Homo sapiens GSTP1, Glutathione S-transferase P (entries 1 to 291 of 1455)

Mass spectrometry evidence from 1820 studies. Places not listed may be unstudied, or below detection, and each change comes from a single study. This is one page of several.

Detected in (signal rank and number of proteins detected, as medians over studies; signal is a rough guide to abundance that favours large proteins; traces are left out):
• MDA-MB-415 cells — #2 of 4000 (1 study)
• hepatic progenitor cells — #3 of 3400 (1 study)
• SNU-475 cells — #2 of 1000 (1 study)
• endometrium — #5 of 4000 (1 study)
• retinal pigment epithelium — #7 of 7100 (1 study)
• HEK293A cells — #6 of 4400 (1 study)
• skin organoid epidermis — #9 of 7100 (1 study)
• K029A cells — #9 of 6600 (1 study)
• SK-MEL-239 cells — #8 of 4700 (1 study)
• OE19 cells — #7 of 3200 (1 study)
• upper respiratory tract swabs (Homo sapiens with Severe acute respiratory syndrome coronavirus 2) — #5 of 1200 (1 study)
• telencephalic organoids — #12 of 5900 (1 study)
• hepatocyte-like cells — #9 of 3300 (1 study)
• head and neck squamous cell carcinoma tumor — #18 of 9200 (1 study)
• pancreatic ductal adenocarcinoma xenograft (Homo sapiens with Mus musculus) — #10 of 2800 (1 study)
• jejunal enteroids — #17 of 6700 (1 study)
• CaOV3 cells — #15 of 5000 (1 study)
• leukemic stem/progenitor cells — #20 of 7800 (1 study)
• mobilized peripheral blood CD34+ cells — #21 of 8300 (1 study)
• LM3 cells — #17 of 5300 (1 study)
• Caco-2 cells — #16 of 4000 (6 studies, 2 to 61)
• Huh-7 Lunet cells — #14 of 2700 (1 study)
• lymph node — #13 of 2000 (1 study)
• iPSC-derived retinal pigment epithelium — #26 of 7600 (1 study)
• Huh7 cells (Homo sapiens with Zika virus) — #13 of 1800 (1 study)
• OMM2.5 cells — #18 of 3400 (1 study)
• alveolar type 2 epithelial cells — #16 of 2600 (1 study)
• LOUCY cells — #19 of 3600 (1 study)
• ChiPS4 cells — #20 of 3900 (1 study)
• kidney organoids — #20 of 3800 (2 studies, 11 to 29)
• Huh7 cells (Homo sapiens with Poliovirus) — #14 of 1800 (1 study)
• mature monocyte-derived dendritic cells (Homo sapiens with human herpesvirus 2) — #21 of 3800 (1 study)
• MNT-1 cells — #26 of 5800 (2 studies, 19 to 33)
• SCaBER cells — #26 of 5400 (1 study)
• Ramos cells — #24 of 4500 (5 studies, 13 to 120)
• NT2-D1 cells — #25 of 4800 (1 study)
• low-grade serous ovarian cancer cells — #21 of 3400 (1 study)
• iPSC-derived dopaminergic neurons — #34 of 8800 (1 study)
• epidermis of skin equivalent — #23 of 3700 (1 study)
• monocyte-derived mature dendritic cells (Homo sapiens with Human alphaherpesvirus 2) — #24 of 3900 (1 study)
• intestinal organoid monolayers (Homo sapiens with microbial community) — #31 of 6300 (1 study)
• NCI-H292 cells — #18 of 2000 (1 study)
• IGROV1 cells — #29 of 5200 (1 study)
• teratoma — #24 of 3400 (1 study)
• KARPAS-45 cells — #24 of 3400 (1 study)
• Caco-2 cells (Homo sapiens with Severe acute respiratory syndrome coronavirus 2) — #30 of 5200 (3 studies, 27 to 71)
• monocyte-derived mature dendritic cells (Homo sapiens with Human alphaherpesvirus 1) — #26 of 3900 (1 study)
• mature monocyte-derived dendritic cells — #27 of 3800 (1 study)
• SQ20B cells — #25 of 3200 (1 study)
• monocyte-derived mature dendritic cells — #28 of 3900 (1 study)
• iPSC-derived midbrain dopaminergic neurons — #38 of 6800 (2 studies, 30 to 45)
• double-positive cells — #35 of 5800 (1 study)
• SW1463 cells — #43 of 8600 (1 study)
• Merkel cell carcinoma xenograft tumor (Homo sapiens with Mus musculus) — #48 of 11000 (1 study)
• Ewing sarcoma cells — #40 of 7300 (1 study)
• GP2d cells — #37 of 6200 (1 study)
• JHOC-5 cells — #39 of 6900 (2 studies, 17 to 61)
• OVCAR-8 cells — #37 of 6000 (3 studies, 25 to 59)
• air-liquid interface bronchial epithelial cultures (Homo sapiens with Rhinovirus C) — #21 of 1900 (1 study)
• H1975 cells — #27 of 3000 (1 study)
• SW48 cells — #29 of 3400 (1 study)
• ALL-SIL cells — #29 of 3300 (1 study)
• SU-DIPGXIII cells — #26 of 2600 (1 study)
• MCF10A cells — #30 of 3400 (11 studies, middle half 20 to 36)
• anterior lens capsule — #38 of 5500 (1 study)
• Huh7 cells (Homo sapiens with Dengue virus) — #22 of 1800 (1 study)
• choroid plexus organoids — #41 of 6300 (1 study)
• thyroid — #23 of 1900 (3 studies, 9 to 170)
• brain organoids (Homo sapiens with Oropouche virus) — #38 of 5200 (1 study)
• dermal interstitial fluid — #19 of 1300 (1 study)
• IMR-32 cells — #30 of 3200 (1 study)
• NCI-H838 cells — #30 of 3100 (1 study)
• PNT1A cells — #39 of 5300 (1 study)
• jejunal mucosa — #43 of 6400 (1 study)
• liver metastasis — #45 of 7000 (1 study)
• HGEK-16 gingival keratinocytes (Homo sapiens with Aggregatibacter actinomycetemcomitans) — #31 of 3300 (1 study)
• HGEK-16 gingival keratinocytes (Homo sapiens with Aggregatibacter aphrophilus) — #31 of 3300 (1 study)
• 3D intestinal model (Homo sapiens with Entamoeba histolytica) — #19 of 1200 (1 study)
• NUGC cells — #26 of 2200 (1 study)
• QBI-293 cells — #46 of 7000 (1 study)
• NIH:OVCAR-3 cells — #39 of 4900 (1 study)
• pancreatic duct-like organoids — #40 of 5200 (2 studies, 20 to 60)
• pancreatic cancer cell lines — #33 of 3500 (1 study)
• oral squamous cell carcinoma — #38 of 4600 (1 study)
• SK-N-BE(2)-C cells — #39 of 4700 (1 study)
• UPMD2 cells — #32 of 3200 (1 study)
• N/TERT keratinocytes — #39 of 4700 (1 study)
• mature monocyte-derived dendritic cells (Homo sapiens with human herpesvirus 1) — #35 of 3800 (1 study)
• HBEC3-KT cells — #39 of 4600 (1 study)
• anus — #29 of 2600 (1 study)
• esophageal epithelium — #29 of 2500 (1 study)
• NCI-H1975 cells — #44 of 5500 (2 studies, 42 to 45)
• KURAMOCHI cells — #43 of 5100 (1 study)
• tumor interstitial fluid — #22 of 1400 (2 studies, 14 to 31)
• MEL202 R625G-DEG cells — #54 of 7900 (1 study)
• LX-2 cells — #52 of 7300 (2 studies, 34 to 70)
• AML blasts — #46 of 5800 (2 studies, 21 to 72)
• lung adenocarcinoma cells — #46 of 5600 (3 studies, 38 to 1100)
• HD-MB03 cells — #42 of 4300 (2 studies, 35 to 48)
• B-ALL cells — #27 of 1800 (1 study)
• brainstem organoids — #35 of 3000 (1 study)
• HAP1 cells — #54 of 7000 (12 studies, middle half 39 to 190)
• microglia — #55 of 7200 (1 study)
• cartilage chondrocytes — #36 of 3100 (1 study)
• trophectoderm-like cells — #61 of 8600 (1 study)
• patient-derived tumoroids — #54 of 6600 (1 study)
• SUIT-2.028 cells — #28 of 1700 (1 study)
• HPDE cells — #34 of 2500 (1 study)
• melanoma — #59 of 7300 (3 studies, 56 to 190)
• 2102Ep cells — #39 of 3200 (1 study)
• kidney tubular epithelial cells — #67 of 9200 (1 study)
• PEER cells — #41 of 3400 (1 study)
• ovarian tumor — #61 of 7300 (3 studies, 41 to 98)
• urothelial cells — #62 of 7500 (1 study)
• iPSC-derived endothelial cells — #59 of 6700 (1 study)
• urothelial cells (Homo sapiens with BK polyomavirus) — #63 of 7500 (1 study)
• HGEK-16 gingival keratinocytes (Homo sapiens with Aggregatibacter aphrophilus with Aggregatibacter actinomycetemcomitans) — #42 of 3300 (1 study)
• HPAF-II cells — #38 of 2700 (3 studies, 11 to 63)
• JSQ-3 cells — #42 of 3300 (1 study)
• KG-1a cells — #57 of 6000 (1 study)
• neurons — #56 of 5800 (1 study)
• PeTa cells — #45 of 3700 (1 study)
• K562 cells — #58 of 5900 (24 studies, middle half 34 to 210)
• lung airway cells — #29 of 1500 (1 study)
• HGEK-16 gingival keratinocytes — #42 of 3100 (1 study)
• H292 cells — #31 of 1700 (1 study)
• H1792 cells — #41 of 2900 (1 study)
• OVSAHO cells — #54 of 5000 (1 study)
• endothelial colony forming cells — #70 of 8300 (1 study)
• SKOV3-IP1 cells — #61 of 6300 (1 study)
• SUP-T1 cells — #40 of 2700 (2 studies, 33 to 47)
• colorectal cancer organoids — #52 of 4600 (4 studies, 40 to 97)
• neuroepithelial stem cells — #44 of 3200 (1 study)
• cerebral organoids — #57 of 5400 (9 studies, middle half 22 to 68)
• CD34+ hematopoietic stem/progenitor cells — #65 of 7000 (1 study)
• OE33 cells — #53 of 4600 (2 studies, 35 to 71)
• peripheral blood leukocytes — #50 of 4100 (1 study)
• OECM-1 cells — #65 of 6700 (1 study)
• nasopharyngeal swab (Homo sapiens with Severe acute respiratory syndrome coronavirus 2) — #8 of 100 (1 study)
• iPSC-derived cardiomyocyte differentiation culture — #53 of 4400 (1 study)
• enteroids — #64 of 6300 (1 study)
• keratinocytes — #52 of 4100 (6 studies, 16 to 180)
• bone marrow — #50 of 3800 (2 studies, 10 to 90)
• ARPE-19 cells — #66 of 6600 (2 studies, 35 to 96)
• A1847 cells — #54 of 4400 (1 study)
• iris — #43 of 2800 (1 study)
• colon cancer cells — #64 of 6100 (1 study)
• stratum corneum — #49 of 3500 (1 study)
• Huh7 xenograft tumor (Homo sapiens with Mus musculus) — #55 of 4400 (1 study)
• NT2 cells — #65 of 6100 (2 studies, 18 to 110)
• glioma stem cells — #70 of 7000 (3 studies, 69 to 170)
• BxPC-3 cells — #46 of 2800 (4 studies, 38 to 98)
• iPSC-derived cardiomyocytes — #66 of 6000 (7 studies, 18 to 190)
• 3D intestinal model — #28 of 1100 (1 study)
• bronchial epithelial cells (Homo sapiens with Severe acute respiratory syndrome-related coronavirus) — #63 of 5400 (1 study)
• SH-SY5Y cells — #72 of 7100 (16 studies, middle half 64 to 250)
• SW1990 cells — #72 of 7000 (1 study)
• Jurkat cells — #61 of 5000 (20 studies, middle half 42 to 110)
• dermal lymphatic endothelial cells — #59 of 4600 (1 study)
• MM.1S cells — #66 of 5600 (8 studies, middle half 31 to 97)
• CD34+ bone marrow cells — #56 of 4100 (1 study)
• ocular surface — #35 of 1600 (1 study)
• HPB-ALL cells — #50 of 3200 (1 study)
• lentoid bodies — #82 of 8700 (1 study)
• H4 cells — #63 of 5100 (1 study)
• A549-ACE2 cells (Homo sapiens with Severe acute respiratory syndrome-related coronavirus) — #67 of 5700 (1 study)
• LS1034 cells — #79 of 7900 (1 study)
• Kasumi-1 cells — #60 of 4500 (3 studies, 14 to 180)
• monocytes (Homo sapiens with Zika virus) — #48 of 2800 (1 study)
• diffuse intrinsic pontine glioma cells — #46 of 2600 (1 study)
• aortic smooth muscle cells — #66 of 5300 (1 study)
• A431 cells — #72 of 6200 (4 studies, 37 to 300)
• LGG275 astrocytoma cells — #67 of 5300 (1 study)
• 92-1 cells — #50 of 2900 (1 study)
• stem cell-derived cardiomyocyte aggregates — #58 of 4000 (1 study)
• LS174T cells — #64 of 4700 (2 studies, 55 to 72)
• cardiac endothelial cells — #85 of 8400 (1 study)
• HaCaT cells — #44 of 2300 (10 studies, middle half 36 to 66)
• WaGa cells (Homo sapiens with Merkel cell polyomavirus) — #60 of 4200 (1 study)
• H1944 cells — #48 of 2700 (1 study)
• spleen — #53 of 3200 (1 study)
• stem cell-derived islets — #64 of 4700 (1 study)
• gastric cancer cell lines — #81 of 7500 (1 study)
• P12-ICHIKAWA cells — #54 of 3300 (1 study)
• Capan-2 cells — #46 of 2400 (3 studies, 30 to 55)
• bronchial epithelial cells (Homo sapiens with Severe acute respiratory syndrome coronavirus 2) — #69 of 5400 (1 study)
• vestibular schwannoma — #22 of 530 (1 study)
• MKN cells — #45 of 2200 (1 study)
• urinary bladder — #53 of 3100 (2 studies, 41 to 65)
• honeycomb cyst airway — #57 of 3500 (1 study)
• seminal vesicle — #41 of 1800 (1 study)
• cytotrophoblast progenitor cells — #52 of 2900 (1 study)
• SW620 cells — #68 of 5000 (6 studies, 26 to 220)
• thyroid gland — #61 of 4000 (3 studies, 60 to 180)
• intestinal epithelial cell monolayers — #72 of 5500 (1 study)
• AGS cells — #71 of 5300 (3 studies, 62 to 75)
• cultured breast cell line — #82 of 6900 (1 study)
• tear fluid — #45 of 2100 (8 studies, middle half 32 to 50)
• skin tumor — #58 of 3500 (2 studies, 37 to 80)
• DLD-1 cells — #61 of 3800 (9 studies, middle half 50 to 120)
• HSB-2 cells — #57 of 3300 (1 study)
• lung endothelial cells — #92 of 8500 (1 study)
• cardiac fibroblasts — #56 of 3200 (2 studies, 56 to 57)
• medulla oblongata — #54 of 2900 (1 study)
• RPTEC/TERT1 cells — #58 of 3300 (2 studies, 55 to 61)
• kidney tubulointerstitium — #83 of 6800 (1 study)
• neural stem cells — #93 of 8400 (2 studies, 57 to 130)
• pancreatic tumor epithelium — #58 of 3200 (1 study)
• blood outgrowth endothelial cells — #94 of 8300 (1 study)
• hTERT RPE-1 cells — #87 of 7100 (3 studies, 62 to 170)
• trophoblast stem cells — #74 of 5200 (2 studies, 46 to 100)
• kidney endothelial cells — #97 of 8500 (1 study)
• small airway — #54 of 2600 (1 study)
• AML cells — #81 of 5800 (4 studies, 15 to 150)
• OMM2.3 cells — #61 of 3300 (1 study)
• liver endothelial cells — #98 of 8400 (1 study)
• bronchoalveolar lavage fluid — #46 of 1800 (5 studies, 18 to 150)
• peripheral blood leukemia cells — #81 of 5600 (3 studies, 58 to 100)
• ME-1 cells — #82 of 5800 (1 study)
• neural progenitor cells — #82 of 5700 (5 studies, 9 to 120)
• lung tumor — #75 of 4700 (5 studies, 29 to 220)
• RCC4 cells — #87 of 6300 (1 study)
• pluripotent stem cells — #83 of 5600 (1 study)
• bronchial epithelial cells — #68 of 3700 (3 studies, 32 to 160)
• LN-229 cells — #50 of 2000 (2 studies, 17 to 83)
• A2780 cells — #88 of 6100 (4 studies, 60 to 180)
• HUVEC — #88 of 6000 (7 studies, 58 to 160)
• femoral artery — #69 of 3600 (1 study)
• PL45 cells — #57 of 2500 (1 study)
• NCI-H929 cells — #110 of 8500 (1 study)
• tear fluid and conjunctival cells — #38 of 1100 (1 study)
• differentiated SH-SY5Y cells — #42 of 1300 (1 study)
• Caki-1 cells — #56 of 2300 (2 studies, 38 to 73)
• adrenal medulla — #57 of 2400 (1 study)
• SUIT-2 cells — #56 of 2300 (2 studies, 52 to 59)
• SUM159PT cells — #86 of 5600 (6 studies, 57 to 390)
• colorectal tumor — #74 of 4000 (5 studies, 38 to 290)
• umbilical vein endothelial cells — #76 of 4100 (6 studies, 55 to 180)
• glioblastoma tumor — #66 of 3100 (1 study)
• A549 cells (Homo sapiens with Severe acute respiratory syndrome coronavirus 2) — #76 of 4100 (4 studies, 51 to 660)
• iPSC-derived neurons — #98 of 6800 (6 studies, 66 to 160)
• WM239A cells — #100 of 7200 (1 study)
• amnion — #55 of 2100 (1 study)
• OCI-Ly1 cells — #110 of 7900 (1 study)
• SK-N-BE(2) cells — #98 of 6600 (2 studies, 56 to 140)
• KBM-7 cells — #100 of 7500 (1 study)
• induced pluripotent stem cells — #99 of 6700 (19 studies, middle half 49 to 200)
• SCC61 cells — #70 of 3300 (1 study)
• MV4-11 cells — #97 of 6300 (6 studies, 66 to 170)
• iPSC-derived astrocytes — #100 of 6800 (4 studies, 86 to 370)
• BT40 cells — #84 of 4600 (1 study)
• A375 cells — #92 of 5600 (16 studies, middle half 55 to 220)
• iPSC-derived podocytes — #72 of 3400 (1 study)
• EA.hy926 cells — #110 of 7900 (2 studies, 59 to 160)
• MKL-1 cells (Homo sapiens with Merkel cell polyomavirus) — #79 of 3900 (1 study)
• vagina (microbial community with Homo sapiens) — #29 of 520 (1 study)
• CD8+ T cell clones — #68 of 2800 (1 study)
• tonsil — #76 of 3600 (2 studies, 75 to 78)
• monocytes — #70 of 2900 (4 studies, 54 to 94)
• brain endothelial cells — #120 of 8500 (1 study)
• gingiva — #49 of 1400 (1 study)
• A431/CCKBR cells — #77 of 3500 (1 study)
• CHLA-266 cells — #68 of 2700 (1 study)
• U2OS cells — #91 of 4800 (20 studies, middle half 38 to 190)
• acute myeloid leukemia cells — #86 of 4300 (1 study)
• germinal vesicle oocytes — #100 of 6000 (1 study)
• peripheral blood AML blasts — #98 of 5500 (1 study)
• MM6 cells — #100 of 5900 (1 study)
• blastocyst — #100 of 5800 (1 study)
• HMy2.C1R cells — #120 of 7700 (1 study)
• bone marrow leukemic blasts — #62 of 2200 (1 study)
• dentate gyrus — #93 of 4900 (1 study)
• naive pluripotent stem cells — #88 of 4300 (1 study)
• rectal cancer — #85 of 4000 (1 study)
• blood neutrophils — #80 of 3500 (10 studies, middle half 61 to 220)
• HT-29 cells — #120 of 7100 (6 studies, 17 to 1200)
• ACHN cells — #80 of 3400 (1 study)
• imBMEP-A cells — #81 of 3500 (1 study)
• iPSC-derived neural stem cells (Homo sapiens with Dengue virus) — #53 of 1500 (1 study)
• U251 cells — #100 of 5400 (3 studies, 100 to 130)
• chronic lymphocytic leukemia cells — #85 of 3800 (3 studies, 46 to 85)
• amygdala — #57 of 1700 (1 study)
• meningioma — #45 of 1100 (3 studies, 26 to 120)
• Calu-3 cells (Homo sapiens with Severe acute respiratory syndrome coronavirus 2) — #120 of 7400 (4 studies, 68 to 660)
• Huh7 cells — #110 of 6200 (13 studies, middle half 37 to 240)
• cardiac organoids — #100 of 5200 (2 studies, 71 to 130)
• myoblasts — #72 of 2700 (2 studies, 48 to 95)
• pancreatic tumor — #70 of 2600 (3 studies, 64 to 110)
• iPSC-derived neural stem cells — #54 of 1500 (1 study)
• JeKo-1 cells — #100 of 5500 (1 study)
• IMR-90 cells — #130 of 8500 (1 study)